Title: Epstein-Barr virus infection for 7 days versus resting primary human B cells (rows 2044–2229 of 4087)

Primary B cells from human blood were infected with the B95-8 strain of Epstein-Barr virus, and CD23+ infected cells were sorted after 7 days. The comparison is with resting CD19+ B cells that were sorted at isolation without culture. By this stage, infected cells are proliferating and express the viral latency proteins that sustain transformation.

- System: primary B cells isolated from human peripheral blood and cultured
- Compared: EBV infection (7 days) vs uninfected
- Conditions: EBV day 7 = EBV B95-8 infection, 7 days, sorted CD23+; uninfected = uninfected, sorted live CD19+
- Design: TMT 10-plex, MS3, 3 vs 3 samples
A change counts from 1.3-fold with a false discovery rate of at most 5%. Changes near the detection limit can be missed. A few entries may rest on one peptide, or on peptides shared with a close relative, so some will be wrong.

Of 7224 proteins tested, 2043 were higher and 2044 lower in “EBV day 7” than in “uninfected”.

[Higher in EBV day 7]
Mitochondrial-processing peptidase subunit alpha (PMPCA): 1.9×, q=0.003; ATP-dependent 6-phosphofructokinase, muscle type (PFKM): 1.9×, q=0.0003; Spermidine synthase (SRM): 1.9×, q=0.02; RING finger and CHY zinc finger domain-containing protein 1 (RCHY1): 1.9×, q=0.0007; Complex I intermediate-associated protein 30, mitochondrial (NDUFAF1): 1.9×, q=0.0007; Protein SLX4IP (SLX4IP): 1.9×, q=0.03; FAST kinase domain-containing protein 5, mitochondrial (FASTKD5): 1.9×, q=0.003; rRNA methyltransferase 3, mitochondrial (MRM3): 1.9×, q=0.002; Protein Abitram (ABITRAM): 1.9×, q=0.003; Solute carrier family 25 member 32 (SLC25A32): 1.9×, q=0.006; Ribonuclease P protein subunit p25-like protein (RPP25L): 1.9×, q=0.003; Very long chain fatty acid elongase 1 (ELOVL1): 1.9×, q=0.01; 60 kDa heat shock protein, mitochondrial (HSPD1): 1.9×, q=0.0003; Polypeptide N-acetylgalactosaminyltransferase 2 (GALNT2): 1.9×, q=0.0003; Mitochondrial potassium channel (CCDC51): 1.9×, q=0.004; Y-box-binding protein 1 (YBX1): 1.9×, q=0.0005; Kelch domain-containing protein 4 (KLHDC4): 1.9×, q=0.005; Ubiquitin carboxyl-terminal hydrolase 36 (USP36): 1.9×, q=0.0007; CDK2-associated and cullin domain-containing protein 1 (CACUL1): 1.9×, q=0.02; Zinc finger protein 827 (ZNF827): 1.9×, q=0.02; C-Maf-inducing protein (CMIP): 1.9×, q=0.004; Pleckstrin homology domain-containing family F member 1 (PLEKHF1): 1.9×, q=0.04; Transmembrane protein 214 (TMEM214): 1.9×, q=0.001; Metastasis-associated protein MTA3 (MTA3): 1.9×, q=0.01; Acetyl-CoA acetyltransferase, cytosolic (ACAT2): 1.9×, q=0.006; Small ribosomal subunit protein uS5m (MRPS5): 1.9×, q=0.0006; Ankyrin repeat and SOCS box protein 3 (ASB3): 1.9×, q=0.04; Pseudouridylate synthase 7 homolog (PUS7): 1.9×, q=0.003; DNA polymerase eta (POLH): 1.9×, q=0.003.
Protein RRP5 homolog (PDCD11): 1.9×, q=0.0004; Galectin-9 (LGALS9): 1.9×, q=0.009; Tumor necrosis factor alpha-induced protein 3 (TNFAIP3): 1.9×, q=0.0005; Cell division cycle protein 27 homolog (CDC27): 1.9×, q=0.0004; Complex I assembly factor TMEM126B, mitochondrial (TMEM126B): 1.9×, q=0.01; Protein SAAL1 (SAAL1): 1.9×, q=0.0004; Mitofusin-1 (MFN1): 1.9×, q=0.0005; Schlafen family member 11 (SLFN11): 1.9×, q=0.005; Small ribosomal subunit protein uS9m (MRPS9): 1.9×, q=0.002; Probable ATP-dependent RNA helicase DDX56 (DDX56): 1.9×, q=0.002; Threonylcarbamoyladenosine tRNA methylthiotransferase (CDKAL1): 1.9×, q=0.002; Kinesin-like protein KIF20B (KIF20B): 1.9×, q=0.008; 12S rRNA N(4)-cytidine methyltransferase METTL15 (METTL15): 1.9×, q=0.01; Pyruvate kinase PKM (PKM): 1.9×, q=0.0004; Alpha-N-acetylgalactosaminidase (NAGA): 1.9×, q=0.008; Leucine-rich PPR motif-containing protein, mitochondrial (LRPPRC): 1.9×, q=0.0007; Metal-response element-binding transcription factor 2 (MTF2): 1.9×, q=0.002; Transducin beta-like protein 2 (TBL2): 1.9×, q=0.001; SRA stem-loop-interacting RNA-binding protein, mitochondrial (SLIRP): 1.9×, q=0.001; Reactive oxygen species modulator 1 (ROMO1): 1.9×, q=0.02; Ras-related protein Rab-31 (RAB31): 1.9×, q=0.004; 28S rRNA (cytosine(4447)-C(5))-methyltransferase (NOP2): 1.9×, q=0.0002; tRNA (32-2'-O)-methyltransferase regulator THADA (THADA): 1.9×, q=0.003; Lysine-specific demethylase 3A (KDM3A): 1.9×, q=0.001; Serine hydroxymethyltransferase, cytosolic (SHMT1): 1.9×, q=0.0004; Gem-associated protein 4 (GEMIN4): 1.9×, q=0.003; Frizzled-10 (FZD10): 1.9×, q=0.02; Calcineurin B homologous protein 1 (CHP1): 1.9×, q=0.003; SWI/SNF complex subunit SMARCC1 (SMARCC1): 1.9×, q=0.0004.
Tetratricopeptide repeat protein 4 (TTC4): 1.9×, q=0.002; Dipeptidyl peptidase 1 (CTSC): 1.9×, q=0.01; Dehydrogenase/reductase SDR family member 7B (DHRS7B): 1.9×, q=0.008; Protein CUSTOS (CUSTOS): 1.9×, q=0.002; Ribosome biogenesis protein SLX9 homolog (SLX9): 1.8×, q=0.003; Protein mono-ADP-ribosyltransferase PARP4 (PARP4): 1.8×, q=0.002; Ribonucleases P/MRP protein subunit POP1 (POP1): 1.8×, q=0.0007; Large ribosomal subunit protein bL35m (MRPL35): 1.8×, q=0.004; Mitochondrial import inner membrane translocase subunit Tim17-B (TIMM17B): 1.8×, q=0.002; TraB domain-containing protein (TRABD): 1.8×, q=0.007; Cytochrome c oxidase assembly protein COX16 homolog, mitochondrial (COX16): 1.8×, q=0.01; E3 ubiquitin-protein ligase RNF149 (RNF149): 1.8×, q=0.01; Probable ATP-dependent RNA helicase DDX52 (DDX52): 1.8×, q=0.002; Small ribosomal subunit protein mS23 (MRPS23): 1.8×, q=0.001; Mitochondrial import receptor subunit TOM22 homolog (TOMM22): 1.8×, q=0.02; General transcription factor IIH subunit 5 (GTF2H5): 1.8×, q=0.01; Glutaredoxin-3 (GLRX3): 1.8×, q=0.0003; Ubiquitin-conjugating enzyme E2 R1 (CDC34): 1.8×, q=0.04; Fibronectin type-III domain-containing protein 3A (FNDC3A): 1.8×, q=0.003; YTH domain-containing family protein 2 (YTHDF2): 1.8×, q=0.0009; Glycoprotein endo-alpha-1,2-mannosidase (MANEA): 1.8×, q=0.006; Probable ATP-dependent RNA helicase DDX20 (DDX20): 1.8×, q=0.0004; Fas apoptotic inhibitory molecule 1 (FAIM): 1.8×, q=0.02; 5'-nucleotidase domain-containing protein 3 (NT5DC3): 1.8×, q=0.008; Thymidylate kinase (DTYMK): 1.8×, q=0.0004; Evolutionarily conserved signaling intermediate in Toll pathway, mitochondrial (ECSIT): 1.8×, q=0.009; ORC ubiquitin ligase 1 (OBI1): 1.8×, q=0.004; tRNA-splicing endonuclease subunit Sen54 (TSEN54): 1.8×, q=0.005; DNA polymerase epsilon subunit 4 (POLE4): 1.8×, q=0.01.
Palmitoyltransferase ZDHHC13 (ZDHHC13): 1.8×, q=0.01; Transcription termination factor 1 (TTF1): 1.8×, q=0.0007; cGMP-inhibited 3',5'-cyclic phosphodiesterase 3B (PDE3B): 1.8×, q=0.006; Mitochondrial-processing peptidase subunit beta (PMPCB): 1.8×, q=0.003; Neurogenic locus notch homolog protein 1 (NOTCH1): 1.8×, q=0.008; E3 ubiquitin-protein ligase RFWD3 (RFWD3): 1.8×, q=0.008.

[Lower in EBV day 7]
Microtubule-associated protein 2 (MAP2): 1.8×, q=0.006; Alpha-adducin (ADD1): 1.8×, q=0.0004; TBC1 domain family member 1 (TBC1D1): 1.8×, q=0.001; Inactive phospholipase C-like protein 2 (PLCL2): 1.8×, q=0.002; Nucleolar transcription factor 1 (UBTF): 1.8×, q=0.0003; WAS/WASL-interacting protein family member 1 (WIPF1): 1.8×, q=0.0003; Cytosolic iron-sulfur assembly component 3 (CIAO3): 1.8×, q=0.03; 52 kDa repressor of the inhibitor of the protein kinase (THAP12): 1.8×, q=0.001; Centrosome-associated protein CEP250 (CEP250): 1.8×, q=0.0003; GATOR2 complex protein WDR59 (WDR59): 1.8×, q=0.001; Calcium-binding protein 39-like (CAB39L): 1.8×, q=0.003; Divergent protein kinase domain 1A (DIPK1A): 1.8×, q=0.02; Pyridoxal kinase (PDXK): 1.8×, q=0.002; Small ubiquitin-related modifier 3 (SUMO3): 1.8×, q=0.003; SH2/SH3 adapter protein NCK1 (NCK1): 1.8×, q=0.001; Transcription initiation factor TFIID subunit 1 (TAF1): 1.8×, q=0.0004; Vacuolar protein sorting-associated protein 41 homolog (VPS41): 1.8×, q=0.002; Phosphatidylinositol 5-phosphate 4-kinase type-2 alpha (PIP4K2A): 1.8×, q=0.002; Myosin-11 (MYH11): 1.8×, q=0.0004; Actin-related protein 2/3 complex subunit 5-like protein (ARPC5L): 1.8×, q=0.002; Zinc fingers and homeoboxes protein 2 (ZHX2): 1.8×, q=0.0003; Protein farnesyltransferase/geranylgeranyltransferase type-1 subunit alpha (FNTA): 1.8×, q=0.002; Acyl-coenzyme A thioesterase 1 (ACOT1): 1.8×, q=0.0006; Serine/threonine-protein kinase 17A (STK17A): 1.8×, q=0.02; Intersectin-1 (ITSN1): 1.8×, q=0.005; Matrix-remodeling-associated protein 7 (MXRA7): 1.8×, q=0.04; Phosphatidylinositol 4-phosphate 5-kinase type-1 gamma (PIP5K1C): 1.8×, q=0.03; Zinc finger protein 131 (ZNF131): 1.8×, q=0.0008; Methylmalonyl-CoA epimerase, mitochondrial (MCEE): 1.8×, q=0.02; Arf-GAP with coiled-coil, ANK repeat and PH domain-containing protein 1 (ACAP1): 1.8×, q=0.0009.
[F-actin]-monooxygenase MICAL1 (MICAL1): 1.8×, q=0.001; Caspase recruitment domain-containing protein 8 (CARD8): 1.8×, q=0.002; Tyrosine-protein phosphatase non-receptor type 23 (PTPN23): 1.8×, q=0.008; Histone-lysine N-methyltransferase SETD1A (SETD1A): 1.8×, q=0.0007; Myotubularin-related protein 12 (MTMR12): 1.8×, q=0.001; Mitofusin-2 (MFN2): 1.8×, q=0.002; Peptidyl-prolyl cis-trans isomerase-like 3 (PPIL3): 1.8×, q=0.001; NAD kinase 2, mitochondrial (NADK2): 1.8×, q=0.001; RING finger protein 141 (RNF141): 1.8×, q=0.04; Cysteine-rich protein 1 (CRIP1): 1.8×, q=0.0004; Delta(14)-sterol reductase LBR (LBR): 1.8×, q=0.0004; Sorting nexin-3 (SNX3): 1.8×, q=0.002; Transcription factor Sp1 (SP1): 1.8×, q=0.0008; Dysbindin (DTNBP1): 1.8×, q=0.005; 5'(3')-deoxyribonucleotidase, cytosolic type (NT5C): 1.8×, q=0.0008; ADP-ribosylation factor-binding protein GGA2 (GGA2): 1.8×, q=0.0004; Zinc finger protein 592 (ZNF592): 1.8×, q=0.001; UPF0696 protein C11orf68 (C11orf68): 1.8×, q=0.003; WD repeat-containing protein 13 (WDR13): 1.8×, q=0.02; Actin-related protein 3B (ACTR3B): 1.8×, q=0.0004; Guanidino acid hydrolase, mitochondrial (AGMAT): 1.8×, q=0.009; Retinoblastoma-like protein 2 (RBL2): 1.8×, q=0.002; Calpain small subunit 1 (CAPNS1): 1.8×, q=0.0005; F-box/LRR-repeat protein 3 (FBXL3): 1.8×, q=0.01; Phosphatidylserine lipase ABHD16A (ABHD16A): 1.8×, q=0.01; Cytochrome b-c1 complex subunit 6, mitochondrial (UQCRH): 1.8×, q=0.001; V-type proton ATPase 116 kDa subunit a 1 (ATP6V0A1): 1.8×, q=0.004; Chromatin-remodeling ATPase INO80 (INO80): 1.8×, q=0.0004; Beta-glucuronidase (GUSB): 1.8×, q=0.02; CREB-regulated transcription coactivator 2 (CRTC2): 1.8×, q=0.001.
UV radiation resistance-associated gene protein (UVRAG): 1.8×, q=0.0009; ARF GTPase-activating protein GIT2 (GIT2): 1.8×, q=0.0004; Peregrin (BRPF1): 1.8×, q=0.0004; Ubiquinone biosynthesis protein COQ9, mitochondrial (COQ9): 1.8×, q=0.003; SH3 domain-binding protein 5 (SH3BP5): 1.8×, q=0.008; Complement receptor type 1 (CR1): 1.8×, q=0.0006; Histone-lysine N-methyltransferase NSD3 (NSD3): 1.8×, q=0.001; Protein argonaute-3 (AGO3): 1.8×, q=0.02; Perilipin-3 (PLIN3): 1.8×, q=0.001; Transforming growth factor beta regulator 1 (TBRG1): 1.8×, q=0.01; Nesprin-1 (SYNE1): 1.8×, q=0.0003; Arginyl-tRNA--protein transferase 1 (ATE1): 1.8×, q=0.003; Glia maturation factor gamma (GMFG): 1.8×, q=0.002; Ras-related protein R-Ras (RRAS): 1.8×, q=0.004; Pre-B-cell leukemia transcription factor-interacting protein 1 (PBXIP1): 1.8×, q=0.005; Actin-related protein 2 (ACTR2): 1.8×, q=0.0004; Adrenocortical dysplasia protein homolog (ACD): 1.8×, q=0.01; Regulation of nuclear pre-mRNA domain-containing protein 1B (RPRD1B): 1.8×, q=0.0004; Beta-1-syntrophin (SNTB1): 1.8×, q=0.005; Vasodilator-stimulated phosphoprotein (VASP): 1.8×, q=0.0003; Glutamine-dependent NAD(+) synthetase (NADSYN1): 1.8×, q=0.003; Carbohydrate deacetylase (YDJC): 1.8×, q=0.008; Serine/threonine-protein phosphatase 2A activator (PTPA): 1.8×, q=0.0007; B-cell antigen receptor complex-associated protein beta chain (CD79B): 1.7×, q=0.02; Zinc finger and SCAN domain-containing protein 18 (ZSCAN18): 1.7×, q=0.004; Serine/threonine-protein kinase MARK2 (MARK2): 1.7×, q=0.003; Zinc finger protein 33A (ZNF33A): 1.7×, q=0.008; 8-oxo-dGDP phosphatase NUDT18 (NUDT18): 1.7×, q=0.02; LysM and putative peptidoglycan-binding domain-containing protein 2 (LYSMD2): 1.7×, q=0.01; DNA-3-methyladenine glycosylase (MPG): 1.7×, q=0.0006.
Ras-related protein Rab-5C (RAB5C): 1.7×, q=0.001; Nuclear envelope integral membrane protein 1 (NEMP1): 1.7×, q=0.008; AP-1 complex subunit mu-1 (AP1M1): 1.7×, q=0.0005.